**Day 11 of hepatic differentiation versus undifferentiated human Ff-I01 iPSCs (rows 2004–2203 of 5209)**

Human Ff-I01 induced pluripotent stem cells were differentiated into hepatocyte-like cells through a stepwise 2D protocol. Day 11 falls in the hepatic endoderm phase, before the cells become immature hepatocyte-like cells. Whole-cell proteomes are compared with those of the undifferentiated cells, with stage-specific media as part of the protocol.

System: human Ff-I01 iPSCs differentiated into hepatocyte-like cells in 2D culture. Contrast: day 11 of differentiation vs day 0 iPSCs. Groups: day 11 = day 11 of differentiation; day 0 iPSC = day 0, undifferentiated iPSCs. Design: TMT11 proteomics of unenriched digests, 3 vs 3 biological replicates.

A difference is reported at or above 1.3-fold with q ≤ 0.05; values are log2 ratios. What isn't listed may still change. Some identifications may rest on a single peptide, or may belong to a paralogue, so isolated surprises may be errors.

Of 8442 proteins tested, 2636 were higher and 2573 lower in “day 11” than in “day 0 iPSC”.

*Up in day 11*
- PTMS, Parathymosin	+1.4, 3/3 agree, q=0.001
- GALNT11, Polypeptide N-acetylgalactosaminyltransferase 11	+1.4, 3/3 agree, q=0.004
- NOMO1, BOS complex subunit NOMO1	+1.4, 3/3 agree, q=0.0009
- ADAMTS9, A disintegrin and metalloproteinase with thrombospondin motifs 9	+1.4, 3/3 agree, q=0.003
- NHLRC3, NHL repeat-containing protein 3	+1.4, 3/3 agree, q=0.0005
- FRMD8, FERM domain-containing protein 8	+1.4, 3/3 agree, q=0.0004
- POFUT1, GDP-fucose protein O-fucosyltransferase 1	+1.4, 3/3 agree, q=0.0002
- IKBIP, Inhibitor of nuclear factor kappa-B kinase-interacting protein	+1.4, 3/3 agree, q=0.0002
- ADAM10, Disintegrin and metalloproteinase domain-containing protein 10	+1.4, 3/3 agree, q=0.0003
- SNX13, Sorting nexin-13	+1.4, 3/3 agree, q=0.004
- TMEM135, Transmembrane protein 135	+1.4, 3/3 agree, q=0.001
- ZNF655, Zinc finger protein 655	+1.4, 3/3 agree, q=0.01
- IYD, Iodotyrosine deiodinase 1	+1.4, 3/3 agree, q=0.03
- CSNK1G1, Casein kinase I isoform gamma-1	+1.4, 3/3 agree, q=0.0008
- CLCN5, H(+)/Cl(-) exchange transporter 5	+1.4, 3/3 agree, q=0.0006
- GPRIN2, G protein-regulated inducer of neurite outgrowth 2	+1.4, 2/2 agree, q=0.02
- ZNF316, Zinc finger protein 316	+1.4, 3/3 agree, q=0.003
- UGT3A1, UDP-glucuronosyltransferase 3A1	+1.4, 3/3 agree, q=0.04
- ERLEC1, Endoplasmic reticulum lectin 1	+1.4, 3/3 agree, q=0.0002
- TMEM97, Sigma intracellular receptor 2	+1.4, 3/3 agree, q=0.001
- MROH1, Maestro heat-like repeat-containing protein family member 1	+1.4, 3/3 agree, q=0.002
- SMAD6, Mothers against decapentaplegic homolog 6	+1.4, 3/3 agree, q=0.005
- NPC1L1, NPC1-like intracellular cholesterol transporter 1	+1.4, 3/3 agree, q=0.0005
- SEPT8, Septin-8	+1.4, 3/3 agree, q=0.0005
- ELL2, RNA polymerase II elongation factor ELL2	+1.4, 3/3 agree, q=0.006
- RDH10, Retinol dehydrogenase 10	+1.4, 3/3 agree, q=0.01
- NAGA, Alpha-N-acetylgalactosaminidase	+1.4, 3/3 agree, q=0.0004
- ZNF792, Zinc finger protein 792	+1.4, 2/2 agree, q=0.01
- TMEM170A, Transmembrane protein 170A	+1.4, 3/3 agree, q=0.004
- SLC26A2, Sulfate transporter	+1.4, 3/3 agree, q=0.0004
- MRPL30, Large ribosomal subunit protein uL30m	+1.4, 3/3 agree, q=0.0004
- GBA2, Non-lysosomal glucosylceramidase	+1.4, 3/3 agree, q=0.0005
- FAM210B, Protein FAM210B, mitochondrial	+1.4, 2/2 agree, q=0.03
- JAGN1, Protein jagunal homolog 1	+1.4, 3/3 agree, q=0.0004
- LRRC8D, Volume-regulated anion channel subunit LRRC8D	+1.4, 3/3 agree, q=0.002
- ZNF813, Zinc finger protein 813	+1.4, 3/3 agree, q=0.002
- PPP1R9B, Neurabin-2	+1.4, 3/3 agree, q=0.0002
- ZMAT3, Zinc finger matrin-type protein 3	+1.4, 3/3 agree, q=0.003
- TMEM263, Transmembrane protein 263	+1.4, 3/3 agree, q=0.0002
- LAMTOR2, Ragulator complex protein LAMTOR2	+1.4, 3/3 agree, q=0.0001
- TNRC18, Trinucleotide repeat-containing gene 18 protein	+1.4, 3/3 agree, q=0.002
- CDIPT, CDP-diacylglycerol--inositol 3-phosphatidyltransferase	+1.4, 3/3 agree, q=0.0006
- ATP1B1, Sodium/potassium-transporting ATPase subunit beta-1	+1.4, 3/3 agree, q=0.0002
- TTYH3, Protein tweety homolog 3	+1.4, 3/3 agree, q=0.001
- CDC42EP2, Cdc42 effector protein 2	+1.4, 3/3 agree, q=0.002
- KXD1, KxDL motif-containing protein 1	+1.4, 3/3 agree, q=0.0005
- TEX264, Testis-expressed protein 264	+1.4, 3/3 agree, q=0.0006
- ETFA, Electron transfer flavoprotein subunit alpha, mitochondrial	+1.4, 3/3 agree, q=0.0002
- FAM3C, Protein FAM3C	+1.4, 3/3 agree, q=0.0002
- AUP1, Lipid droplet-regulating VLDL assembly factor AUP1	+1.4, 3/3 agree, q=0.0003
- CCDC126, Coiled-coil domain-containing protein 126	+1.4, 3/3 agree, q=0.006
- ABHD11, sn-1-specific diacylglycerol lipase ABHD11	+1.4, 3/3 agree, q=0.0004
- MFSD9, Major facilitator superfamily domain-containing protein 9	+1.4, 2/2 agree, q=0.02
- MGAT2, Alpha-1,6-mannosyl-glycoprotein 2-beta-N-acetylglucosaminyltransferase	+1.4, 3/3 agree, q=0.0004
- EMC3, ER membrane protein complex subunit 3	+1.4, 3/3 agree, q=0.007
- ESYT2, Extended synaptotagmin-2	+1.4, 3/3 agree, q=0.0002
- ALAD, Delta-aminolevulinic acid dehydratase	+1.4, 3/3 agree, q=0.001
- ZNF808, Zinc finger protein 808	+1.4, 2/2 agree, q=0.04
- GDF3, Growth/differentiation factor 3	+1.4, 3/3 agree, q=0.007
- RMDN3, Regulator of microtubule dynamics protein 3	+1.4, 3/3 agree, q=0.0005
- ARV1, Protein ARV1	+1.4, 3/3 agree, q=0.01
- TUFT1, Tuftelin	+1.4, 3/3 agree, q=0.002
- MANEA, Glycoprotein endo-alpha-1,2-mannosidase	+1.4, 3/3 agree, q=0.001
- CALR, Calreticulin	+1.4, 3/3 agree, q=0.0001
- DCAKD, Dephospho-CoA kinase domain-containing protein	+1.4, 3/3 agree, q=0.001
- CMC2, COX assembly mitochondrial protein 2 homolog	+1.4, 3/3 agree, q=0.0003
- TLNRD1, Talin rod domain-containing protein 1	+1.4, 3/3 agree, q=0.005
- FAM114A1, Protein NOXP20	+1.4, 3/3 agree, q=0.002
- TMCC3, Transmembrane and coiled-coil domains protein 3	+1.4, 3/3 agree, q=0.02
- GPR89A, Golgi pH regulator A	+1.4, 3/3 agree, q=0.0002
- TMC4, Voltage-gated chloride channel TMC4	+1.4, 3/3 agree, q=0.007
- LMBRD2, G-protein coupled receptor-associated protein LMBRD2	+1.4, 3/3 agree, q=0.001
- SLC12A7, Solute carrier family 12 member 7	+1.4, 3/3 agree, q=0.0007
- RALY, RNA-binding protein Raly	+1.4, 3/3 agree, q=0.0001
- MLX, Max-like protein X	+1.4, 3/3 agree, q=0.001
- DMRTA1, Doublesex- and mab-3-related transcription factor A1	+1.4, 3/3 agree, q=0.004
- GPT2, Alanine aminotransferase 2	+1.4, 3/3 agree, q=0.0004
- STX7, Syntaxin-7	+1.4, 3/3 agree, q=0.0003
- DNASE2, Deoxyribonuclease-2-alpha	+1.4, 3/3 agree, q=0.002
- SARM1, NAD(+) hydrolase SARM1	+1.4, 3/3 agree, q=0.0004
- EMC1, ER membrane protein complex subunit 1	+1.4, 3/3 agree, q=0.0002
- SPRYD7, SPRY domain-containing protein 7	+1.4, 3/3 agree, q=0.002
- KMT5A, N-lysine methyltransferase KMT5A	+1.4, 2/2 agree, q=0.03
- STOML1, Stomatin-like protein 1	+1.4, 3/3 agree, q=0.004
- SIGIRR, Single Ig IL-1-related receptor	+1.4, 3/3 agree, q=0.005
- PIGU, GPI-anchor transamidase component PIGU	+1.4, 3/3 agree, q=0.0007
- BTN2A1, Butyrophilin subfamily 2 member A1	+1.4, 3/3 agree, q=0.001
- CCN1, CCN family member 1	+1.4, 3/3 agree, q=0.001
- SLC11A2, Natural resistance-associated macrophage protein 2	+1.4, 3/3 agree, q=0.009
- ARL4D, ADP-ribosylation factor-like protein 4D	+1.4, 3/3 agree, q=0.003
- NT5C2, Cytosolic purine 5'-nucleotidase	+1.4, 3/3 agree, q=0.0002
- FILIP1L, Filamin A-interacting protein 1-like	+1.4, 3/3 agree, q=0.009
- RNF121, E3 ubiquitin ligase RNF121	+1.3, 3/3 agree, q=0.001
- PCGF5, Polycomb group RING finger protein 5	+1.3, 2/2 agree, q=0.02
- HMOX2, Heme oxygenase 2	+1.3, 3/3 agree, q=0.0002
- CTDNEP1, CTD nuclear envelope phosphatase 1	+1.3, 3/3 agree, q=0.007
- CD46, Membrane cofactor protein	+1.3, 3/3 agree, q=0.001
- FIZ1, Flt3-interacting zinc finger protein 1	+1.3, 3/3 agree, q=0.005
- VASN, Vasorin	+1.3, 3/3 agree, q=0.006
- CNTNAP1, Contactin-associated protein 1	+1.3, 3/3 agree, q=0.001

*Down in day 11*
- N4BP1, NEDD4-binding protein 1	-1.2, 3/3 agree, q=0.001
- CCT4, T-complex protein 1 subunit delta	-1.2, 3/3 agree, q=0.0002
- PAPOLA, Poly(A) polymerase alpha	-1.2, 3/3 agree, q=0.0003
- DPH3, Diphthamide biosynthesis protein 3	-1.2, 2/2 agree, q=0.02
- PAIP2, Polyadenylate-binding protein-interacting protein 2	-1.2, 3/3 agree, q=0.001
- DYSF, Dysferlin	-1.2, 3/3 agree, q=0.0006
- NOVA1, RNA-binding protein Nova-1	-1.2, 3/3 agree, q=0.001
- DDB1, DNA damage-binding protein 1	-1.2, 3/3 agree, q=0.0002
- NTMT1, N-terminal Xaa-Pro-Lys N-methyltransferase 1	-1.2, 3/3 agree, q=0.0003
- CNDP2, Cytosolic non-specific dipeptidase	-1.2, 3/3 agree, q=0.0005
- ENO1, Alpha-enolase	-1.2, 3/3 agree, q=0.0001
- OSBPL10, Oxysterol-binding protein-related protein 10	-1.2, 2/2 agree, q=0.005
- RLIG1, RNA ligase 1	-1.2, 2/2 agree, q=0.01
- MEA1, Male-enhanced antigen 1	-1.2, 3/3 agree, q=0.002
- SPAG7, Sperm-associated antigen 7	-1.2, 3/3 agree, q=0.0005
- CEP43, Centrosomal protein 43	-1.2, 3/3 agree, q=0.0008
- CARMIL2, Capping protein, Arp2/3 and myosin-I linker protein 2	-1.2, 3/3 agree, q=0.007
- R3HDM1, R3H domain-containing protein 1	-1.2, 3/3 agree, q=0.002
- ACLY, ATP-citrate synthase	-1.2, 3/3 agree, q=0.0002
- XPO7, Exportin-7	-1.2, 3/3 agree, q=0.0003
- ZNF532, Zinc finger protein 532	-1.2, 3/3 agree, q=0.0004
- ACAD8, Isobutyryl-CoA dehydrogenase, mitochondrial	-1.2, 3/3 agree, q=0.0002
- RND3, Rho-related GTP-binding protein RhoE	-1.2, 2/2 agree, q=0.02
- SMAD1, Mothers against decapentaplegic homolog 1	-1.2, 3/3 agree, q=0.003
- METTL21A, Protein N-lysine methyltransferase METTL21A	-1.2, 3/3 agree, q=0.004
- ABRACL, Costars family protein ABRACL	-1.2, 3/3 agree, q=0.0003
- SSRP1, FACT complex subunit SSRP1	-1.2, 3/3 agree, q=0.0004
- YJU2, Splicing factor YJU2	-1.2, 3/3 agree, q=0.001
- GSTCD, Glutathione S-transferase C-terminal domain-containing protein	-1.2, 3/3 agree, q=0.002
- ELP6, Elongator complex protein 6	-1.2, 3/3 agree, q=0.008
- KIF14, Kinesin-like protein KIF14	-1.2, 3/3 agree, q=0.001
- PDE6D, Retinal rod rhodopsin-sensitive cGMP 3',5'-cyclic phosphodiesterase subunit delta	-1.2, 3/3 agree, q=0.004
- COPS3, COP9 signalosome complex subunit 3	-1.2, 3/3 agree, q=0.0006
- DDX19A, ATP-dependent RNA helicase DDX19A	-1.2, 3/3 agree, q=0.0002
- GPS1, COP9 signalosome complex subunit 1	-1.2, 3/3 agree, q=0.0004
- ZMIZ2, Zinc finger MIZ domain-containing protein 2	-1.2, 2/2 agree, q=0.01
- AACS, Acetoacetyl-CoA synthetase	-1.2, 3/3 agree, q=0.0008
- TXNL4A, Thioredoxin-like protein 4A	-1.2, 3/3 agree, q=0.006
- TBCC, Tubulin-specific chaperone C	-1.2, 3/3 agree, q=0.0008
- LARS1, Leucine--tRNA ligase, cytoplasmic	-1.2, 3/3 agree, q=0.0003
- USP5, Ubiquitin carboxyl-terminal hydrolase 5	-1.2, 3/3 agree, q=0.0004
- RFC3, Replication factor C subunit 3	-1.2, 3/3 agree, q=0.0002
- DDAH1, N(G),N(G)-dimethylarginine dimethylaminohydrolase 1	-1.2, 3/3 agree, q=0.0008
- CLIC1, Chloride intracellular channel protein 1	-1.2, 3/3 agree, q=0.002
- UBR5, E3 ubiquitin-protein ligase UBR5	-1.2, 3/3 agree, q=0.0002
- ZFAND1, AN1-type zinc finger protein 1	-1.2, 3/3 agree, q=0.002
- EYA3, Protein phosphatase EYA3	-1.2, 3/3 agree, q=0.001
- OBI1, ORC ubiquitin ligase 1	-1.2, 3/3 agree, q=0.0006
- MND1, Meiotic nuclear division protein 1 homolog	-1.2, 3/3 agree, q=0.002
- SLAIN1, SLAIN motif-containing protein 1	-1.2, 3/3 agree, q=0.004
- CTC1, CST complex subunit CTC1	-1.2, 2/2 agree, q=0.04
- TRAPPC4, Trafficking protein particle complex subunit 4	-1.2, 3/3 agree, q=0.001
- MAP1B, Microtubule-associated protein 1B	-1.2, 3/3 agree, q=0.002
- RCCD1, RCC1 domain-containing protein 1	-1.2, 3/3 agree, q=0.002
- CTU1, Cytoplasmic tRNA 2-thiolation protein 1	-1.2, 3/3 agree, q=0.002
- TBPL1, TATA box-binding protein-like 1	-1.2, 3/3 agree, q=0.004
- CLIC6, Chloride intracellular channel protein 6	-1.2, 3/3 agree, q=0.002
- HAUS7, HAUS augmin-like complex subunit 7	-1.2, 3/3 agree, q=0.001
- BRAT1, Integrator complex assembly factor BRAT1	-1.2, 3/3 agree, q=0.0007
- TFRC, Transferrin receptor protein 1	-1.2, 3/3 agree, q=0.001
- PCBP1, Poly(rC)-binding protein 1	-1.2, 3/3 agree, q=0.0002
- ARHGAP1, Rho GTPase-activating protein 1	-1.2, 3/3 agree, q=0.0006
- CEP41, Centrosomal protein of 41 kDa	-1.2, 3/3 agree, q=0.001
- CRBN, Protein cereblon	-1.2, 3/3 agree, q=0.008
- RAB3GAP1, Rab3 GTPase-activating protein catalytic subunit	-1.2, 3/3 agree, q=0.0002
- CCDC61, Coiled-coil domain-containing protein 61	-1.2, 3/3 agree, q=0.003
- MRI1, Methylthioribose-1-phosphate isomerase	-1.2, 3/3 agree, q=0.01
- PYCR3, Pyrroline-5-carboxylate reductase 3	-1.2, 3/3 agree, q=0.002
- RECQL4, ATP-dependent DNA helicase Q4	-1.1, 3/3 agree, q=0.007
- DCP1B, mRNA-decapping enzyme 1B	-1.1, 3/3 agree, q=0.002
- HINT1, Adenosine 5'-monophosphoramidase HINT1	-1.1, 3/3 agree, q=0.001
- STK38L, Serine/threonine-protein kinase 38-like	-1.1, 3/3 agree, q=0.0008
- FAM98A, Protein FAM98A	-1.1, 3/3 agree, q=0.0003
- CIAO2B, Cytosolic iron-sulfur assembly component 2B	-1.1, 3/3 agree, q=0.0006
- DSE, Dermatan-sulfate epimerase	-1.1, 3/3 agree, q=0.01
- NADK, NAD kinase	-1.1, 2/2 agree, q=0.01
- RUVBL2, RuvB-like 2	-1.1, 3/3 agree, q=0.0003
- LXN, Latexin	-1.1, 3/3 agree, q=0.02
- USP28, Ubiquitin carboxyl-terminal hydrolase 28	-1.1, 3/3 agree, q=0.0004
- AMD1, S-adenosylmethionine decarboxylase proenzyme	-1.1, 3/3 agree, q=0.002
- HUWE1, E3 ubiquitin-protein ligase HUWE1	-1.1, 3/3 agree, q=0.0003
- ARAP1, Arf-GAP with Rho-GAP domain, ANK repeat and PH domain-containing protein 1	-1.1, 3/3 agree, q=0.0003
- COPS7A, COP9 signalosome complex subunit 7a	-1.1, 3/3 agree, q=0.0009
- DRAP1, Dr1-associated corepressor	-1.1, 3/3 agree, q=0.001
- FTSJ1, tRNA (cytidine(32)/guanosine(34)-2'-O)-methyltransferase	-1.1, 3/3 agree, q=0.002
- DDX20, Probable ATP-dependent RNA helicase DDX20	-1.1, 3/3 agree, q=0.0003
- MMADHC, Methylmalonic aciduria and homocystinuria type D protein, mitochondrial	-1.1, 3/3 agree, q=0.003
- FAF1, FAS-associated factor 1	-1.1, 3/3 agree, q=0.0006
- RPAP3, RNA polymerase II-associated protein 3	-1.1, 3/3 agree, q=0.0004
- NHEJ1, Non-homologous end-joining factor 1	-1.1, 3/3 agree, q=0.001
- CIAPIN1, Anamorsin	-1.1, 3/3 agree, q=0.0009
- GABPA, GA-binding protein alpha chain	-1.1, 3/3 agree, q=0.0009
- PPP2R1A, Serine/threonine-protein phosphatase 2A 65 kDa regulatory subunit A alpha isoform	-1.1, 3/3 agree, q=0.0003
- MTMR14, Phosphatidylinositol-3,5-bisphosphate 3-phosphatase MTMR14	-1.1, 3/3 agree, q=0.0006
- TUBE1, Tubulin epsilon chain	-1.1, 2/2 agree, q=0.05
- WRN, Bifunctional 3'-5' exonuclease/ATP-dependent helicase WRN	-1.1, 3/3 agree, q=0.0005
- GLOD4, Glyoxalase domain-containing protein 4	-1.1, 3/3 agree, q=0.0008
- AAR2, Protein AAR2 homolog	-1.1, 3/3 agree, q=0.0008
- SCRN2, Secernin-2	-1.1, 3/3 agree, q=0.003
- IFRD2, Interferon-related developmental regulator 2	-1.1, 2/2 agree, q=0.03